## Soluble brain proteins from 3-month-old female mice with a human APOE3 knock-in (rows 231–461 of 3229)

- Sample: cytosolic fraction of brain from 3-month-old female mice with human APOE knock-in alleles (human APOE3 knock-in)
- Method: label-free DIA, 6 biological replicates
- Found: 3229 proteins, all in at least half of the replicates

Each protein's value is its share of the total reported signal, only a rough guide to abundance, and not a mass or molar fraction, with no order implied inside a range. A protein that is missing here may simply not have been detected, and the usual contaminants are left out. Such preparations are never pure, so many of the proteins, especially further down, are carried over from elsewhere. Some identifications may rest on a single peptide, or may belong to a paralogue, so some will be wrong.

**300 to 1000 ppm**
- Aak1 AP2-associated protein kinase 1: annotated in: cell membrane and membrane
- Acaa2 3-ketoacyl-CoA thiolase, mitochondrial: annotated in: mitochondrion
- Acat1 Acetyl-CoA acetyltransferase, mitochondrial: annotated in: mitochondrion
- Acly ATP-citrate synthase: annotated in: cytoplasm and cytosol
- Acp1 Low molecular weight phosphotyrosine protein phosphatase: annotated in: cytoplasm
- Actr1a Alpha-centractin: annotated in: cytoplasm and cytoskeleton
- Actr1b Beta-centractin: annotated in: cytoplasm and cytoskeleton
- Actr3b Actin-related protein 3B: annotated in: cytoplasm and cytoskeleton
- Ahcy Adenosylhomocysteinase: annotated in: cytoplasm and melanosome
- Ahsa1 Activator of 90 kDa heat shock protein ATPase homolog 1: annotated in: cytoplasm and cytosol
- Akr1a1 Aldo-keto reductase family 1 member A1: annotated in: cytoplasm and cytosol
- Akr1b1 Aldo-keto reductase family 1 member B1: annotated in: cytoplasm
- Aldh1a1 Aldehyde dehydrogenase 1A1: annotated in: cytoplasm and cytosol
- Aldh2 Aldehyde dehydrogenase, mitochondrial: annotated in: mitochondrion
- Aldh5a1 Succinate-semialdehyde dehydrogenase, mitochondrial: annotated in: mitochondrion
- Aldh6a1 Methylmalonate-semialdehyde/malonate-semialdehyde dehydrogenase [acylating], mitochondrial: annotated in: mitochondrion
- Ank2 Ankyrin-2: annotated in: cytoplasm and cytoskeleton
- Arpc1a Actin-related protein 2/3 complex subunit 1A: annotated in: cytoplasm and cytoskeleton
- Arpc2 Actin-related protein 2/3 complex subunit 2: annotated in: cytoplasm and cytoskeleton
- Arpc3 Actin-related protein 2/3 complex subunit 3: annotated in: cytoplasm and cytoskeleton
- Arpc5 Actin-related protein 2/3 complex subunit 5: annotated in: cytoplasm and cytoskeleton
- Arpc5l Actin-related protein 2/3 complex subunit 5-like protein: annotated in: cytoplasm and cytoskeleton
- Arrb1 Beta-arrestin-1: annotated in: cytoplasm and nucleus
- Asrgl1 Isoaspartyl peptidase/L-asparaginase: annotated in: cytoplasm
- Atp5f1a ATP synthase F(1) complex subunit alpha, mitochondrial: annotated in: mitochondrion and cell membrane
- Atp5f1b ATP synthase F(1) complex catalytic subunit beta, mitochondrial: annotated in: mitochondrion
- Atp6v0c V-type proton ATPase 16 kDa proteolipid subunit c: annotated in: cytoplasmic vesicle and clathrin-coated vesicle membrane
- Atp6v1d V-type proton ATPase subunit D: annotated in: membrane and cytoplasmic vesicle
- Bcan Brevican core protein: annotated in: secreted and extracellular space
- Blmh Bleomycin hydrolase: annotated in: cytoplasm and cytoplasmic granule
- Ca8 Carbonic anhydrase-related protein
- Cadps Calcium-dependent secretion activator 1: annotated in: synapse and cytoplasmic vesicle
- Camkv CaM kinase-like vesicle-associated protein: annotated in: cell membrane and cytoplasmic vesicle membrane
- Cap1 Adenylyl cyclase-associated protein 1: annotated in: cell membrane
- Cap2 Adenylyl cyclase-associated protein 2: annotated in: cell membrane
- Capzb F-actin-capping protein subunit beta: annotated in: cytoplasm and cytoskeleton
- Cct2 T-complex protein 1 subunit beta: annotated in: cytoplasm
- Cct3 T-complex protein 1 subunit gamma: annotated in: cytoplasm
- Cct4 T-complex protein 1 subunit delta: annotated in: cytoplasm and melanosome
- Cct6a T-complex protein 1 subunit zeta: annotated in: cytoplasm
- Cct8 T-complex protein 1 subunit theta: annotated in: cytoplasm and cytoskeleton
- Ckmt1 Creatine kinase U-type, mitochondrial: annotated in: mitochondrion
- Clta Clathrin light chain A: annotated in: cytoplasmic vesicle membrane and membrane
- Cndp2 Cytosolic non-specific dipeptidase: annotated in: cytoplasm
- Cnrip1 CB1 cannabinoid receptor-interacting protein 1
- Coro1a Coronin-1A: annotated in: cytoplasm and cytoskeleton
- Cotl1 Coactosin-like protein: annotated in: cytoplasm and cytoskeleton
- Csrp1 Cysteine and glycine-rich protein 1: annotated in: nucleus
- Ctsd Cathepsin D: annotated in: lysosome and melanosome
- Dctn2 Dynactin subunit 2: annotated in: cytoplasm and cytoskeleton
- Ddt D-dopachrome decarboxylase: annotated in: cytoplasm
- Ddx39b Spliceosome RNA helicase Ddx39b: annotated in: nucleus and cytoplasm
- Diras2 GTP-binding protein Di-Ras2: annotated in: cell membrane
- Dlat Dihydrolipoyllysine-residue acetyltransferase component of pyruvate dehydrogenase complex, mitochondrial: annotated in: mitochondrion
- Dld Dihydrolipoyl dehydrogenase, mitochondrial: annotated in: mitochondrion and nucleus
- Dlst Dihydrolipoyllysine-residue succinyltransferase component of 2-oxoglutarate dehydrogenase complex, mitochondrial: annotated in: mitochondrion and nucleus
- Dnajc6 Auxilin: annotated in: cytoplasmic vesicle and clathrin-coated vesicle
- Eef1b Elongation factor 1-beta
- Eef1g Elongation factor 1-gamma
- Eif5a Eukaryotic translation initiation factor 5A-1: annotated in: cytoplasm and nucleus
- Eno3 Beta-enolase: annotated in: cytoplasm
- Enoph1 Enolase-phosphatase E1: annotated in: cytoplasm and nucleus
- Epb41l1 Band 4.1-like protein 1: annotated in: cytoplasm and cytoskeleton
- Epb41l3 Band 4.1-like protein 3: annotated in: cytoplasm and cytoskeleton
- Esd S-formylglutathione hydrolase: annotated in: cytoplasm and cytoplasmic vesicle
- Etfa Electron transfer flavoprotein subunit alpha, mitochondrial: annotated in: mitochondrion
- Etfb Electron transfer flavoprotein subunit beta: annotated in: mitochondrion
- Ezr Ezrin: annotated in: apical cell membrane and cell projection
- Fabp7 Fatty acid-binding protein, brain: annotated in: cytoplasm
- Fasn Fatty acid synthase: annotated in: cytoplasm and melanosome
- Fkbp2 Peptidyl-prolyl cis-trans isomerase FKBP2: annotated in: endoplasmic reticulum
- Fth1 Ferritin heavy chain: annotated in: cytoplasm and cytoplasmic vesicle
- Gatd3 Glutamine amidotransferase-like class 1 domain-containing protein 3, mitochondrial: annotated in: mitochondrion
- Get3 ATPase GET3: annotated in: cytoplasm and endoplasmic reticulum
- Glod4 Glyoxalase domain-containing protein 4: annotated in: mitochondrion
- Glrx Glutaredoxin-1: annotated in: cytoplasm
- Gls Glutaminase kidney isoform, mitochondrial: annotated in: mitochondrion and cytoplasm
- Gna11 Guanine nucleotide-binding protein subunit alpha-11: annotated in: cell membrane and cytoplasm
- Gpd1l Glycerol-3-phosphate dehydrogenase 1-like protein: annotated in: cytoplasm
- Grhpr Glyoxylate reductase/hydroxypyruvate reductase
- Gsta4 Glutathione S-transferase A4: annotated in: cytoplasm
- Gsto1 Glutathione S-transferase omega-1: annotated in: cytoplasm and cytosol
- H2ac20 Histone H2A type 2-C: annotated in: nucleus and chromosome
- H2bc7 Histone H2B type 1-F/J/L: annotated in: nucleus and chromosome
- Hadha Trifunctional enzyme subunit alpha, mitochondrial: annotated in: mitochondrion
- Hagh Hydroxyacylglutathione hydrolase, mitochondrial: annotated in: mitochondrion and cytoplasm
- Hdhd2 Haloacid dehalogenase-like hydrolase domain-containing protein 2
- Hk1 Hexokinase-1: annotated in: mitochondrion and cytoplasm
- Hmgb1 High mobility group protein B1: annotated in: nucleus and cytoplasm
- Hnrnpa2b1 Heterogeneous nuclear ribonucleoproteins A2/B1: annotated in: nucleus and nucleoplasm
- Hnrnpd Heterogeneous nuclear ribonucleoprotein D0: annotated in: nucleus and cytoplasm
- Hnrnpk Heterogeneous nuclear ribonucleoprotein K: annotated in: cytoplasm and nucleus
- Hnrnpu Heterogeneous nuclear ribonucleoprotein U: annotated in: nucleus and chromosome
- Hsd17b12 Very-long-chain 3-oxoacyl-CoA reductase: annotated in: endoplasmic reticulum
- Hspa2 Heat shock-related 70 kDa protein 2: annotated in: cytoplasm and cytoskeleton
- Hspa5 Endoplasmic reticulum chaperone BiP: annotated in: endoplasmic reticulum and melanosome
- Hspa9 Stress-70 protein, mitochondrial: annotated in: mitochondrion and nucleus
- Hsph1 Heat shock protein 105 kDa: annotated in: cytoplasm and nucleus
- Idh1 Isocitrate dehydrogenase [NADP] cytoplasmic: annotated in: cytoplasm and cytosol
- Idh2 Isocitrate dehydrogenase [NADP], mitochondrial: annotated in: mitochondrion
- Ina Alpha-internexin
- Kpnb1 Importin subunit beta-1: annotated in: cytoplasm and nucleus
- Lap3 Cytosol aminopeptidase: annotated in: cytoplasm
- Lgalsl Galectin-related protein
- Lxn Latexin: annotated in: cytoplasm
- Mal2 Protein MAL2: annotated in: cell membrane and apical cell membrane
- Map1lc3a Microtubule-associated protein 1 light chain 3 alpha: annotated in: endomembrane system and cytoplasmic vesicle
- Map1lc3b Microtubule-associated protein 1 light chain 3 beta: annotated in: cytoplasmic vesicle and autophagosome membrane
- Map2k1 Dual specificity mitogen-activated protein kinase kinase 1: annotated in: cytoplasm and cytoskeleton
- Mapk1 Mitogen-activated protein kinase 1: annotated in: cytoplasm and cytoskeleton
- Mtpn Myotrophin: annotated in: cytoplasm and nucleus
- Napb Beta-soluble NSF attachment protein: annotated in: membrane
- Naxe NAD(P)H-hydrate epimerase: annotated in: mitochondrion and secreted
- Ncam1 Neural cell adhesion molecule 1: annotated in: cell membrane
- Ncan Neurocan core protein: annotated in: secreted
- Ncl Nucleolin: annotated in: nucleus and nucleolus
- Necap1 Adaptin ear-binding coat-associated protein 1: annotated in: cytoplasmic vesicle and clathrin-coated vesicle membrane
- Nherf1 Na(+)/H(+) exchange regulatory cofactor NHE-RF1: annotated in: cytoplasm and apical cell membrane
- Nptn Neuroplastin: annotated in: cell membrane and postsynaptic density
- Nsfl1c NSFL1 cofactor p47: annotated in: nucleus and Golgi
- Nt5c 5'(3')-deoxyribonucleotidase, cytosolic type: annotated in: cytoplasm
- Ogdh 2-oxoglutarate dehydrogenase complex component E1: annotated in: mitochondrion and nucleus
- Ola1 Obg-like ATPase 1: annotated in: cytoplasm and nucleus
- Omg Oligodendrocyte-myelin glycoprotein: annotated in: cell membrane
- Oxct1 Succinyl-CoA:3-ketoacid coenzyme A transferase 1, mitochondrial: annotated in: mitochondrion
- Oxr1 Oxidation resistance protein 1: annotated in: mitochondrion and nucleus
- Pabpc1 Polyadenylate-binding protein 1: annotated in: cytoplasm and stress granule
- Pacsin1 Protein kinase C and casein kinase substrate in neurons protein 1: annotated in: cytoplasm and cell projection
- Pafah1b1 Platelet-activating factor acetylhydrolase IB subunit beta: annotated in: cytoplasm and cytoskeleton
- Pafah1b3 Platelet-activating factor acetylhydrolase IB subunit alpha1: annotated in: cytoplasm
- Pc Pyruvate carboxylase, mitochondrial: annotated in: mitochondrion
- Pcbp1 Poly(rC)-binding protein 1: annotated in: nucleus and cytoplasm
- Pcmt1 Protein-L-isoaspartate(D-aspartate) O-methyltransferase: annotated in: cytoplasm and cytosol
- Pcp4 Calmodulin regulator protein PCP4
- Pde1b Dual specificity calcium/calmodulin-dependent 3',5'-cyclic nucleotide phosphodiesterase 1B: annotated in: cytoplasm and cytosol
- Pdia3 Protein disulfide-isomerase A3: annotated in: endoplasmic reticulum and melanosome
- Pfkl ATP-dependent 6-phosphofructokinase, liver type: annotated in: cytoplasm
- Pgd 6-phosphogluconate dehydrogenase, decarboxylating: annotated in: cytoplasm
- Pgm1 Phosphoglucomutase-1: annotated in: cytoplasm
- Pgm2l1 Glucose 1,6-bisphosphate synthase: annotated in: cytoplasm and cytosol
- Pgp Glycerol-3-phosphate phosphatase
- Pgrmc1 Membrane-associated progesterone receptor component 1: annotated in: microsome membrane and endoplasmic reticulum
- Phf24 PHD finger protein 24
- Phyhip Phytanoyl-CoA hydroxylase-interacting protein
- Pip4k2b Phosphatidylinositol 5-phosphate 4-kinase type-2 beta: annotated in: endoplasmic reticulum and cell membrane
- Pip5k1c Phosphatidylinositol 4-phosphate 5-kinase type-1 gamma: annotated in: cell membrane and endomembrane system
- Plp1 Myelin proteolipid protein: annotated in: cell membrane and myelin membrane
- Pls3 Plastin-3: annotated in: cytoplasm
- Ppa1 Inorganic pyrophosphatase: annotated in: cytoplasm
- Ppid Peptidyl-prolyl cis-trans isomerase D: annotated in: cytoplasm and nucleus
- Ppp1ca Serine/threonine-protein phosphatase PP1-alpha catalytic subunit: annotated in: cytoplasm and nucleus
- Ppp1cb Serine/threonine-protein phosphatase PP1-beta catalytic subunit: annotated in: cytoplasm and nucleus
- Ppp1r7 Protein phosphatase 1 regulatory subunit 7: annotated in: nucleus
- Ppp3cb Serine/threonine-protein phosphatase 2B catalytic subunit beta isoform: annotated in: cytoplasm
- Ppp3r1 Calcineurin subunit B type 1: annotated in: cytoplasm and cytosol
- Prdm16 Histone-lysine N-methyltransferase PRDM16: annotated in: nucleus and cytoplasm
- Prdx3 Thioredoxin-dependent peroxide reductase, mitochondrial: annotated in: mitochondrion and cytoplasm
- Prkar2b cAMP-dependent protein kinase type II-beta regulatory subunit: annotated in: cytoplasm and cell membrane
- Prps1 Ribose-phosphate pyrophosphokinase 1
- Psat1 Phosphoserine aminotransferase
- Psd PH and SEC7 domain-containing protein 1: annotated in: cell membrane and cell projection
- Psma1 Proteasome subunit alpha type-1: annotated in: cytoplasm and nucleus
- Psma6 Proteasome subunit alpha type-6: annotated in: cytoplasm and nucleus
- Psma7 Proteasome subunit alpha type-7: annotated in: cytoplasm and nucleus
- Psmb1 Proteasome subunit beta type-1: annotated in: cytoplasm and nucleus
- Psmb2 Proteasome subunit beta type-2: annotated in: cytoplasm and nucleus
- Ptms Parathymosin
- Ptpa Serine/threonine-protein phosphatase 2A activator: annotated in: cytoplasm and nucleus
- Ptprz1 Receptor-type tyrosine-protein phosphatase zeta: annotated in: cell membrane and secreted
- Pygm Glycogen phosphorylase, muscle form
- Pzp Pregnancy zone protein: annotated in: secreted
- Rab10 Ras-related protein Rab-10: annotated in: cytoplasmic vesicle membrane and Golgi
- Rab11b Ras-related protein Rab-11B: annotated in: recycling endosome membrane and cytoplasmic vesicle
- Rab14 Ras-related protein Rab-14: annotated in: recycling endosome and early endosome membrane
- Rab2a Ras-related protein Rab-2A: annotated in: endoplasmic reticulum and melanosome
- Rab37 Ras-related protein Rab-37: annotated in: cytoplasmic vesicle and cell projection
- Rab5a Ras-related protein Rab-5A: annotated in: cell membrane and early endosome membrane
- Rab6a Ras-related protein Rab-6A: annotated in: Golgi and cytoplasmic vesicle
- Rab7a Ras-related protein Rab-7a: annotated in: cytoplasmic vesicle and phagosome membrane
- Rac2 Ras-related C3 botulinum toxin substrate 2: annotated in: cytoplasm and membrane
- Ran GTP-binding nuclear protein Ran: annotated in: nucleus and cytoplasm
- Rap1gds1 Rap1 GTPase-GDP dissociation stimulator 1: annotated in: cytoplasm and cytosol
- Rpl13 Large ribosomal subunit protein eL13: annotated in: cytoplasm
- Rpl14 Large ribosomal subunit protein eL14: annotated in: cytoplasm
- Rpl18 Large ribosomal subunit protein eL18: annotated in: cytoplasm and cytosol
- Rpl22 Large ribosomal subunit protein eL22: annotated in: cytoplasm
- Rpl27a Large ribosomal subunit protein uL15: annotated in: cytoplasm
- Rpl4 Large ribosomal subunit protein uL4: annotated in: cytoplasm
- Rpl6 Large ribosomal subunit protein eL6: annotated in: cytoplasm and cytosol
- Rpl7 Large ribosomal subunit protein uL30: annotated in: cytoplasm
- Rpl7a Large ribosomal subunit protein eL8: annotated in: cytoplasm
- Rplp2 Large ribosomal subunit protein P2
- Rps10 Small ribosomal subunit protein eS10: annotated in: cytoplasm and nucleus
- Rps16 Small ribosomal subunit protein uS9: annotated in: cytoplasm and nucleus
- Rps18 Small ribosomal subunit protein uS13: annotated in: cytoplasm
- Rps25 Small ribosomal subunit protein eS25: annotated in: cytoplasm
- Rps3 Small ribosomal subunit protein uS3: annotated in: cytoplasm and nucleus
- Rps6 Small ribosomal subunit protein eS6: annotated in: cytoplasm and nucleus
- Rps7 Small ribosomal subunit protein eS7: annotated in: cytoplasm and cytoskeleton
- Rps9 Small ribosomal subunit protein uS4: annotated in: cytoplasm and nucleus
- Rpsa Small ribosomal subunit protein uS2: annotated in: cell membrane and cytoplasm
- Rufy3 Protein RUFY3: annotated in: cytoplasm and endomembrane system
- S100b Protein S100-B: annotated in: cytoplasm and nucleus
- Sar1a Small COPII coat GTPase SAR1A: annotated in: endoplasmic reticulum and Golgi
- Sars1 Serine--tRNA ligase, cytoplasmic: annotated in: cytoplasm and nucleus
- Scrn1 Secernin-1: annotated in: cytoplasm
- Septin5 Septin-5: annotated in: cytoplasm and cytoskeleton
- Septin8 Septin-8: annotated in: cytoplasm and cytoskeleton
- Serpinb1a Leukocyte elastase inhibitor A: annotated in: secreted and cytoplasm
- Sh3glb2 Endophilin-B2: annotated in: cytoplasm
- Slc1a3 Excitatory amino acid transporter 1: annotated in: cell membrane
- Smap2 Stromal membrane-associated protein 2: annotated in: cytoplasm
- Snap25 Synaptosomal-associated protein 25: annotated in: cytoplasm and perinuclear region
- Spr Sepiapterin reductase: annotated in: cytoplasm
- Sptan1 Spectrin alpha chain, non-erythrocytic 1: annotated in: cytoplasm and cytoskeleton
- Sptbn1 Spectrin beta chain, non-erythrocytic 1: annotated in: cytoplasm and cytoskeleton
- St13 Hsc70-interacting protein: annotated in: cytoplasm
- Sv2a Synaptic vesicle glycoprotein 2A: annotated in: presynapse and cytoplasmic vesicle
- Tcp1 T-complex protein 1 subunit alpha: annotated in: cytoplasm and cytosol
- Tnr Tenascin-R: annotated in: secreted and extracellular space
- Tpt1 Translationally-controlled tumor protein: annotated in: cytoplasm
- Tst Thiosulfate sulfurtransferase: annotated in: mitochondrion
- Txnl1 Thioredoxin-like protein 1: annotated in: cytoplasm and nucleus
- Ube2l3 Ubiquitin-conjugating enzyme E2 L3: annotated in: nucleus and cytoplasm
- Ubqln1 Ubiquilin-1: annotated in: nucleus and cytoplasm
- Usp14 Ubiquitin carboxyl-terminal hydrolase 14: annotated in: cytoplasm and cell membrane
- Usp15 Ubiquitin carboxyl-terminal hydrolase 15: annotated in: cytoplasm and nucleus
- Vamp2 Vesicle-associated membrane protein 2: annotated in: cytoplasmic vesicle and secretory vesicle
- Vat1l Synaptic vesicle membrane protein VAT-1 homolog-like
- Vps35 Vacuolar protein sorting-associated protein 35: annotated in: cytoplasm and membrane
- Wars1 Tryptophan--tRNA ligase, cytoplasmic: annotated in: cytoplasm